**At2g25430 Putative clathrin assembly protein At2g25430, Arabidopsis thaliana**

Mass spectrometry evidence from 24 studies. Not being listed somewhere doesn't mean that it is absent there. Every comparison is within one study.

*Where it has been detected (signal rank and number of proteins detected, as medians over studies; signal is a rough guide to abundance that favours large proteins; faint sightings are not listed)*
shoot; no. 1400 of 6100 (2 studies, 970 to 1900)
leaf epidermis; no. 1200 of 3700 (1 study)
root; no. 1700 of 7100 (4 studies, 1100 to 2700)
leaf; no. 1800 of 4300 (1 study)
seedling; no. 2200 of 4900 (12 studies, middle half 2100 to 2500)
whole plant; no. 2400 of 4800 (4 studies, 1700 to 3600)

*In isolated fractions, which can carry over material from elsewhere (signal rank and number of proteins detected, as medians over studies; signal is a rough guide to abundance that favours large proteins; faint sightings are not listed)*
cultured cells, clathrin-coated vesicles; no. 14 of 3400 (1 study)
root, plasma membrane; no. 280 of 4800 (1 study)

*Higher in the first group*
imbibed (48 h) vs freshly harvested seeds, polysomal fraction [seeds of Arabidopsis thaliana accession Col-0]: 8.9× (n=3)
nitrogen starvation vs control with nitrogen, in atg7 knockout [Arabidopsis thaliana plants]: 1.7× (n=4)

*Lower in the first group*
Cvi-0 vs Col-0, imbibed seeds, polysomal fraction [seeds of Arabidopsis thaliana accession Cvi-0 vs seeds of Arabidopsis thaliana accession Col-0]: 4.7× (n=3)
carbon starvation vs control with carbon [Arabidopsis thaliana Col-0 plants]: 1.8× (n=4)
carbon starvation vs control with carbon, in atg5 knockout [Arabidopsis thaliana plants]: 2.1× (n=4)
carbon starvation vs control with carbon, in atg7 knockout [Arabidopsis thaliana plants]: 2.5× (n=4)
carbon starvation vs control with carbon, in atg8 nine-gene mutant [Arabidopsis thaliana plants]: 3.7× (n=4)